## Cer 17:0;O2/26:0;O

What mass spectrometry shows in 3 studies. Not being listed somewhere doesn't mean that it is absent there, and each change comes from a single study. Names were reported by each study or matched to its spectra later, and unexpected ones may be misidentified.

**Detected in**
ear skin (Mus musculus): 2 studies
whole body (Haemonchus contortus): 1 study

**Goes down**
ear skin of mice at 4 weeks of age; Spade vs wild type at 4 weeks: 4.9× (n=3)
ear skin of mice at 8 weeks of age; Spade vs wild type at 8 weeks: 6.2× (n=4)
ear skin of mice at 10 weeks of age; Spade vs wild type at 10 weeks: 5.2× (n=3)